## Proteins in the polysomal gradient fraction of freshly harvested Arabidopsis Cvi-0 seeds (rows 1–226 of 6352)

Dry, freshly harvested seeds of the deeply dormant Arabidopsis accession Cape Verde Islands (Cvi-0) were extracted and centrifuged through a sucrose gradient, and the heavy polysome-containing fractions were pooled. Their proteins were identified by label-free mass spectrometry. Because dry seeds translate little, the heavy fraction also collects other large particles.

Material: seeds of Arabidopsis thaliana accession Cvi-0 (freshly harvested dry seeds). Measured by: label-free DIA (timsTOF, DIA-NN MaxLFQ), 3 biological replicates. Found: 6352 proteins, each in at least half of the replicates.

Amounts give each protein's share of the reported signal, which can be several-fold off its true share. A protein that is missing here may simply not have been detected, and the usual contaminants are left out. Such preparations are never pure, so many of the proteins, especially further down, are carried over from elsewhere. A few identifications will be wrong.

Gene	Description	Abundance (%)	Known location
CRA1	12S seed storage protein CRA1	3.3	protein storage vacuole
At5g40420	Oleosin 21.2 kDa	2.5	lipid droplet and membrane
CRC	12S seed storage protein CRC	2.3	protein storage vacuole
AT2S4	2S seed storage protein 4	2.2	
At3g01570	Oleosin 5	1.8	lipid droplet and membrane
ChlADR1	NADPH-dependent aldehyde reductase 1, chloroplastic	1.3	plastid and chloroplast
CRB	12S seed storage protein CRB	1.1	protein storage vacuole
AT2S2/AT2S3	2S seed storage protein 2	1	
HSD1	11-beta-hydroxysteroid dehydrogenase 1A	1	lipid droplet and membrane
LTP2	Non-specific lipid-transfer protein 2	0.98	
AT2S3	2S seed storage protein 3	0.91	
GAPC1/GAPC2	Glyceraldehyde-3-phosphate dehydrogenase GAPC1, cytosolic	0.9	cytoplasm and nucleus
CRD	12S seed storage protein CRD	0.88	protein storage vacuole
OL2	Oleosin 20.3 kDa	0.84	lipid droplet and membrane
TIP3-2/TIP3-1	Probable aquaporin TIP3-2	0.83	vacuole
MOJ9.20	Eukaryotic aspartyl protease family protein	0.81	
A1/A3/A4/…	Elongation factor 1-alpha 1	0.69	cytoplasm
At2g28490	Vicilin-like seed storage protein At2g28490	0.64	
PAP85	Vicilin-like seed storage protein At3g22640	0.64	
At1g04560	AWPM-19-like family protein	0.62	
HVA22B	HVA22-like protein b	0.6	membrane
PER12	Peroxidase 12	0.57	secreted and vacuole
APA1	Aspartic proteinase A1	0.54	vacuole
APA2	Aspartic proteinase A2	0.53	vacuole
AT2S1	2S seed storage protein 1	0.52	
T22H22.25	Glycoprotein membrane GPI-anchored	0.49	
PXG1	Peroxygenase 1	0.47	microsome membrane and lipid droplet
RPL19C/RPL19A	Large ribosomal subunit protein eL19y	0.47	
ATTI7	Defensin-like protein 192	0.47	secreted
At5g22880/At1g07790/At2g28720/…	Histone H2B.10	0.45	nucleus and chromosome
RPL18AB	Large ribosomal subunit protein eL20y	0.45	
ATS3	Embryo-specific protein ATS3	0.45	secreted
KAS1	3-oxoacyl-[acyl-carrier-protein] synthase I, chloroplastic	0.44	plastid and chloroplast
RPS14C/RPS14B/RPS14A	Small ribosomal subunit protein uS11x	0.42	cytoplasm
At2g21160	Translocon-associated protein subunit alpha	0.41	endoplasmic reticulum
RPS15AA/RPS15AD	Small ribosomal subunit protein uS8z/uS8w	0.4	cytoplasm
SCPL19	Serine carboxypeptidase-like 19	0.39	secreted
rbcL	Ribulose bisphosphate carboxylase large chain	0.39	plastid and chloroplast
At4g25140	Oleosin 18.5 kDa	0.37	lipid droplet and membrane
LEA29	Late embryogenesis abundant protein 29	0.36	cytoplasm and cytosol
RPSaA	Small ribosomal subunit protein uS2z	0.34	cytoplasm
PDF1.1	Defensin-like protein 13	0.33	secreted
At4g36700	Vicilin-like seed storage protein At4g36700	0.33	
SESA5	2S seed storage protein 5	0.33	
OL3	Oleosin 14.9 kDa	0.32	lipid droplet and membrane
RPS14B	Small ribosomal subunit protein uS11y	0.31	cytoplasm
ATPA	ATP synthase subunit alpha, mitochondrial	0.3	mitochondrion
RPS27AB/RPS27AC/UBQ9	Ubiquitin-ribosomal protein eS31y fusion protein	0.29	cytoplasm and nucleus
At3g05260	Glucose and ribitol dehydrogenase homolog 2	0.28	
F26G5_50	At3g44100	0.28	
FBA8	Fructose-bisphosphate aldolase 8, cytosolic	0.28	cytoplasm and cytosol
OEP162	Outer envelope pore protein 16-2, chloroplastic	0.27	plastid and chloroplast
RPL22B	Large ribosomal subunit protein eL22z	0.27	
At1g47980	Desiccation-like protein	0.26	
LEA25	Late embryogenesis abundant domain-containing protein / LEA domain-containing protein	0.26	
RPL24B	Large ribosomal subunit protein eL24y	0.25	cytoplasm and nucleus
ATTI2	Defensin-like protein 193	0.24	secreted
RPL18B/RPL18C	Large ribosomal subunit protein eL18y	0.23	cytoplasm
BIP2/BIP1	Heat shock 70 kDa protein BIP2	0.23	endoplasmic reticulum and nucleus
VSR1	Vacuolar-sorting receptor 1	0.22	membrane and Golgi
SSL9	Protein STRICTOSIDINE SYNTHASE-LIKE 9	0.22	vacuole
PDIL1-1	Protein disulfide isomerase-like 1-1	0.22	endoplasmic reticulum and vacuole
EIF4A1/TIF4A-2/TIF4A-3	Eukaryotic initiation factor 4A-1	0.22	cytoplasm
At5g08670/At5g08690	ATP synthase subunit beta-1, mitochondrial	0.21	mitochondrion
GAPB	Glyceraldehyde-3-phosphate dehydrogenase GAPB, chloroplastic	0.21	plastid and chloroplast
VDAC3	Mitochondrial outer membrane protein porin 3	0.21	cell membrane and mitochondrion
RPS6A/RPS6B	Small ribosomal subunit protein eS6z	0.21	
HSD5	11-beta-hydroxysteroid dehydrogenase-like 5	0.2	membrane
NSP2	Thiohydroximate-O-sulfate sulfur/sulfate-lyase (nitrile-forming) NSP2	0.2	
APA3	Aspartic proteinase A3	0.19	secreted
At3g17520	Late embryogenesis abundant protein (LEA) family protein	0.19	
RPS13A/RPS13B	Small ribosomal subunit protein uS15z	0.19	
RPS18A	Small ribosomal subunit protein uS13z/uS13y/uS13x	0.19	cytoplasm
ADH1	Alcohol dehydrogenase class-P	0.19	cytoplasm
TUBA6	Tubulin alpha-6 chain	0.18	cytoplasm and cytoskeleton
GAPA1/GAPA2	Glyceraldehyde-3-phosphate dehydrogenase GAPA1, chloroplastic	0.18	plastid and chloroplast
RPS11A	Small ribosomal subunit protein uS17z	0.18	cytoplasm
RPS3C/RPS3B/RPS3A	Small ribosomal subunit protein uS3x	0.18	
CNX1	Calnexin homolog 1	0.18	endoplasmic reticulum
RPS9C/RPS9B	Small ribosomal subunit protein uS4y	0.18	
PAP6	Plastid-lipid-associated protein 6, chloroplastic	0.18	plastid and chloroplast
RPL5A	Large ribosomal subunit protein uL18z	0.17	cytoplasm and nucleus
atpB	ATP synthase subunit beta, chloroplastic	0.17	plastid and chloroplast
MUA22.2	Translocon-associated protein subunit beta	0.17	
RPP0A/RPP0C/RPP0B	Large ribosomal subunit protein uL10z	0.17	
PME36	Probable pectinesterase/pectinesterase inhibitor 36	0.17	secreted and cell wall
OBAP2A	Oil body-associated protein 2A	0.16	
ACT1/ACT3	Actin-1	0.16	cytoplasm and cytoskeleton
PSBS	Photosystem II 22 kDa protein, chloroplastic	0.16	plastid and chloroplast
RPS27A/RPS27B	Small ribosomal subunit protein eS27z	0.16	
At2g18540	Vicilin-like seed storage protein At2g18540	0.16	
RPS4D	Small ribosomal subunit protein eS4x	0.16	cytoplasm
At3g11930	AT3G11930 protein	0.15	
NADP-ME1	NADP-dependent malic enzyme 1	0.15	cytoplasm
ARP1	Large ribosomal subunit protein uL3z	0.15	cytoplasm
MSD2	Superoxide dismutase [Mn] 2, mitochondrial	0.15	mitochondrion
At1g24360	3-oxoacyl-[acyl-carrier-protein] reductase, chloroplastic	0.15	plastid and chloroplast
RPL21A/RPL21E	Large ribosomal subunit protein eL21z/eL21y	0.15	
At5g13450	ATP synthase subunit O, mitochondrial	0.14	mitochondrion
BGLU19	Beta-glucosidase 19	0.14	endoplasmic reticulum
MXA21.17	Bifunctional inhibitor/lipid-transfer protein/seed storage 2S albumin superfamily protein	0.14	
OBAP1A	Oil body-associated protein 1A	0.14	lipid droplet
RPS20A/RPS20B	Small ribosomal subunit protein uS10z/uS10x	0.14	
XTH25	Probable xyloglucan endotransglucosylase/hydrolase protein 25	0.14	secreted and cell wall
RPL11B/RPL11A	Large ribosomal subunit protein uL5y/uL5x/uL5w	0.14	nucleus and cytoplasm
TPP2	Tripeptidyl-peptidase 2	0.13	
LTPG31	Non-specific lipid transfer protein GPI-anchored 31	0.13	cell membrane
At3g53040	Late embryogenesis abundant protein At3g53040	0.13	
RPL12A/RPL12C/RPL12B	Large ribosomal subunit protein uL11z	0.13	
LTPG1	Non-specific lipid transfer protein GPI-anchored 1	0.13	cell membrane and secreted
At1g65090	Nucleolin	0.13	
PED1	3-ketoacyl-CoA thiolase 2, peroxisomal	0.13	peroxisome and glyoxysome
TCTP1	Translationally-controlled tumor protein 1	0.13	cytoplasm and cytosol
At1g07660	Histone H4	0.13	nucleus and chromosome
RPL9B	Large ribosomal subunit protein uL6z/uL6y	0.12	
FBA4/FBA5/FBA8/…	Fructose-bisphosphate aldolase 4, cytosolic	0.12	cytoplasm and cytosol
RPS3AB/RPS3AA	Small ribosomal subunit protein eS1y	0.12	cytoplasm
M10	Late embryogenesis abundant protein M10	0.12	
FBA6	Fructose-bisphosphate aldolase 6, cytosolic	0.12	cytoplasm and cytosol
BGAL3	Beta-galactosidase 3	0.12	secreted and extracellular space
RPS17A/RPS17D/RPS17B	Small ribosomal subunit protein eS17z	0.12	
ACT7	Actin-7	0.12	cytoplasm and cytoskeleton
VDAC1	Mitochondrial outer membrane protein porin 1	0.12	mitochondrion
ALDH7B4	Aldehyde dehydrogenase family 7 member B4	0.12	
T12E18_90	AT3g54400/T12E18_90	0.12	
RPL10B/RPL10A/RPL10C	Large ribosomal subunit protein uL16y	0.11	
RPL27AC/RPL27AB	Large ribosomal subunit protein uL15x	0.11	
PXG2	Peroxygenase 2	0.11	lipid droplet
VHA-A	V-type proton ATPase catalytic subunit A	0.11	vacuole
ENO2	Bifunctional enolase 2/transcriptional activator	0.11	cytoplasm and cytosol
F15H11.2	At1g70770	0.11	
RPS9B	Small ribosomal subunit protein uS4z	0.11	
AAC1	ADP,ATP carrier protein 1, mitochondrial	0.11	mitochondrion
TUBB1/TUBB4/TUBB5/…	Tubulin beta-1 chain	0.11	cytoplasm and cytoskeleton
CSY4	Citrate synthase 4, mitochondrial	0.11	mitochondrion
PER1	1-Cys peroxiredoxin PER1	0.11	nucleus and cytoplasm
RPL7C/RPL7B/RPL7D	Large ribosomal subunit protein uL30x	0.11	
RPS8A	Small ribosomal subunit protein eS8z	0.11	
RPL17B/RPL17A	Large ribosomal subunit protein uL22y	0.1	
At4g21020	Late embryogenesis abundant protein (LEA) family protein	0.1	
GLX1	Lactoylglutathione lyase GLX1	0.099	
At5g05010	Coatomer subunit delta	0.099	cytoplasm and Golgi
RPT5A	26S proteasome regulatory subunit 6A homolog A	0.098	cytoplasm and nucleus
At2g34250	AT2G34250 protein	0.097	
PYRE-F	Uridine 5'-monophosphate synthase	0.097	
RPL23AA/RPL23AB	Large ribosomal subunit protein uL23z	0.096	
RPS2C/RPS2D	Small ribosomal subunit protein uS5x	0.096	
EM1	Em-like protein GEA1	0.096	
GLB1	Nitrogen regulatory protein P-II homolog	0.095	plastid and chloroplast
RPS5A	Small ribosomal subunit protein uS7z	0.095	
HSP70-4	Heat shock 70 kDa protein 4	0.094	cytoplasm and cytosol
F26K9_160	AT3g62730/F26K9_160	0.093	
RPT2A	26S proteasome regulatory subunit 4 homolog A	0.093	cytoplasm and p-body
MUF9.9	Protein transport protein Sec61 subunit beta	0.092	
LTI65	Low-temperature-induced 65 kDa protein	0.092	
HSP70-5	Heat shock 70 kDa protein 5	0.092	cytoplasm
AED3	Aspartyl protease AED3	0.092	secreted and extracellular space
MOD1	Enoyl-[acyl-carrier-protein] reductase [NADH], chloroplastic	0.092	plastid and chloroplast
GAPC2	Glyceraldehyde-3-phosphate dehydrogenase GAPC2, cytosolic	0.091	cytoplasm and nucleus
PRXIIE	Peroxiredoxin-2E, chloroplastic	0.091	plastid and chloroplast
RPL13B	Large ribosomal subunit protein eL13z	0.089	cytoplasm
SCPL17	Serine carboxypeptidase-like 17	0.088	secreted
RPS16B	Small ribosomal subunit protein uS9y	0.086	
LTA2	Dihydrolipoyllysine-residue acetyltransferase component 4 of pyruvate dehydrogenase complex, chloroplastic	0.085	plastid and chloroplast
RPN9A	26S proteasome non-ATPase regulatory subunit 13 homolog A	0.085	
RPL23A	Large ribosomal subunit protein uL14x/uL14z/uL14y	0.085	
RPL7AB	Large ribosomal subunit protein eL8y	0.085	
At3g19920	BTB/POZ domain protein	0.084	
RPI3	Probable ribose-5-phosphate isomerase 3, chloroplastic	0.084	plastid and chloroplast
RPN7	26S proteasome non-ATPase regulatory subunit 6 homolog	0.084	
NSP5	Thiohydroximate-O-sulfate sulfur/sulfate-lyase (nitrile-forming) NSP5	0.083	
RBG8	Glycine-rich RNA-binding protein 8	0.083	cytoplasm and nucleus
UGP1/UGP2	UTP--glucose-1-phosphate uridylyltransferase 1	0.082	cytoplasm
LOS1	Elongation factor 2	0.082	cytoplasm
RPL4D/RPL4A	Large ribosomal subunit protein uL4y	0.082	
PGD2	6-phosphogluconate dehydrogenase, decarboxylating 2	0.081	cytoplasm and cytosol
At2g30620	Histone H1.2	0.08	nucleus and chromosome
IPP2	Isopentenyl-diphosphate Delta-isomerase II, chloroplastic	0.079	plastid and chloroplast
CHC2/CHC1	Clathrin heavy chain 2	0.079	cytoplasmic vesicle membrane and membrane
RPL7AA/RPL7AB	Large ribosomal subunit protein eL8z	0.079	
AIG2LA	AIG2-like protein A	0.079	
PRCE3	Transmembrane protein	0.079	
TRX3	Thioredoxin H3	0.078	cytoplasm
RACK1A	Small ribosomal subunit protein RACK1z	0.078	cytoplasm and nucleus
RPL6C/RPL6B/RPL6A	Large ribosomal subunit protein eL6x	0.078	
BAS1/At5g06290	2-Cys peroxiredoxin BAS1, chloroplastic	0.078	plastid and chloroplast
SUS3	Sucrose synthase 3	0.078	
At3g15260	Probable protein phosphatase 2C 39	0.078	
CDC48A/CDC48E/CDC48D	Cell division control protein 48 homolog A	0.077	nucleus and cytoplasm
CYC1-2/CYC1-1	Cytochrome c1 2, heme protein, mitochondrial	0.077	mitochondrion
PDH2	Pyruvate dehydrogenase E1 component subunit beta-1, mitochondrial	0.076	mitochondrion
CLPR1	ATP-dependent Clp protease proteolytic subunit-related protein 1, chloroplastic	0.076	plastid and chloroplast
SDH2-3	Succinate dehydrogenase [ubiquinone] iron-sulfur subunit 3, mitochondrial	0.076	mitochondrion
AVP1	Pyrophosphate-energized vacuolar membrane proton pump 1	0.075	vacuole and endosome membrane
At1g10590	Nucleic acid-binding, OB-fold-like protein	0.074	
At2g34700	Pollen Ole e 1 allergen and extensin family protein	0.074	
At1g62640	Beta-ketoacyl-[acyl-carrier-protein] synthase III, chloroplastic	0.074	plastid and chloroplast
XYLA	Xylose isomerase	0.073	
SYT1	Synaptotagmin-1	0.073	cell membrane and endosome membrane
NDK1	Nucleoside diphosphate kinase 1	0.073	peroxisome and nucleus
KAS2	3-oxoacyl-[acyl-carrier-protein] synthase II, chloroplastic	0.072	plastid and chloroplast
VSR3/VSR4	Vacuolar-sorting receptor 3	0.071	membrane and Golgi
At5g01300	PEBP (Phosphatidylethanolamine-binding protein) family protein	0.071	
RPS25B/RPS25E	Small ribosomal subunit protein eS25y	0.07	
RPS6B	Small ribosomal subunit protein eS6y	0.07	
At5g14450	GDSL esterase/lipase At5g14450	0.07	secreted
VTE3	2-methyl-6-phytyl-1,4-hydroquinone methyltransferase, chloroplastic	0.069	plastid and chloroplast
RPT6B/RPT6A	26S proteasome regulatory subunit 8 homolog B	0.069	cytoplasm and nucleus
At3g04200	Germin-like protein subfamily 1 member 6	0.069	secreted and extracellular space
RPT3	26S proteasome regulatory subunit 6B homolog	0.069	cytoplasm and nucleus
KCR1	Very-long-chain 3-oxoacyl-CoA reductase 1	0.068	endoplasmic reticulum
At1g27990	AT1G27990 protein	0.068	
TIF3A1	Eukaryotic translation initiation factor 3 subunit A	0.068	cytoplasm
TPT	Triose phosphate/phosphate translocator TPT, chloroplastic	0.068	plastid and chloroplast
At1g56190/PGK1	Phosphoglycerate kinase 2, chloroplastic	0.068	plastid and chloroplast
RPL13AB	Large ribosomal subunit protein uL13y	0.067	
RPS5B/RPS5A	Small ribosomal subunit protein uS7y	0.067	
RPL15A/RPL15B	Large ribosomal subunit protein eL15z	0.067	
AAE3	Oxalate--CoA ligase	0.067	cytoplasm
NUDT3	Nudix hydrolase 3	0.067	
RPL35B/RPL35D/RPL35C/…	Large ribosomal subunit protein uL29y	0.066	
ELF5A-2	Eukaryotic translation initiation factor 5A-2	0.066	cytoplasm and nucleus
MPPalpha2/MPPalpha1	Probable mitochondrial-processing peptidase subunit alpha-2, chloroplastic/mitochondrial	0.066	plastid and chloroplast
RPS19C/RPS19B/RPS19A	Small ribosomal subunit protein eS19x	0.065	
BGLC1	Glycosyl hydrolase family protein	0.065	
RPL8A/RPL8C	Large ribosomal subunit protein uL2z	0.065	cytoplasm

Seed storage proteins (cruciferins, 2S albumins, vicilin-like proteins), oleosins and lipid-transfer protein 2 dominate the top of the list. Ribosomal proteins are present but rank below most of these reserve proteins.